Title: IFN-gamma stimulation of human keratinocyte lines: metabolite changes in negative-mode LC-MS

Three human keratinocyte lines (BS4, HAHA and PAK) were stimulated with interferon-gamma or left untreated, and cell extracts were profiled by reversed-phase LC-MS in negative ion mode. IFN-gamma is a cytokine of type 1 immune responses that is raised in psoriatic skin; among its many target genes is IDO1, which converts tryptophan to kynurenine. Each line contributes one treated and one untreated sample.

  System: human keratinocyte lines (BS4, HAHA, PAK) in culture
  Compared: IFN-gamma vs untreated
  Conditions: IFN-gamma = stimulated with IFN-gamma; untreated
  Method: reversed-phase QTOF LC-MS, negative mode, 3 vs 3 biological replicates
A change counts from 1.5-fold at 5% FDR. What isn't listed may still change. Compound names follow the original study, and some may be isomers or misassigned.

Of 134 compounds compared, 2 were higher and 2 lower in “IFN-gamma” than in “untreated”.

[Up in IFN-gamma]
{"Name": "Kynurenine", "Fold change": "15-fold", "Replicates agreeing": "2/2", "q": 0.02}
{"Name": "Citraconic acid", "Fold change": "7-fold", "Replicates agreeing": "3/3", "q": 0.02}

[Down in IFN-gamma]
{"Name": "Glucose 6-phosphate", "Fold change": "6.4-fold", "Replicates agreeing": "3/3", "q": 0.02}
{"Name": "UDP-N-acetylgalactosamine", "Fold change": "5-fold", "Replicates agreeing": "3/3", "q": 0.04}

Kynurenine rises about fifteen-fold, as expected from IFN-gamma induction of the tryptophan-degrading enzyme IDO1. Glucose 6-phosphate and UDP-N-acetylgalactosamine fall, pointing to altered sugar and nucleotide-sugar metabolism. The replicates are three different keratinocyte lines rather than repeated cultures of one line.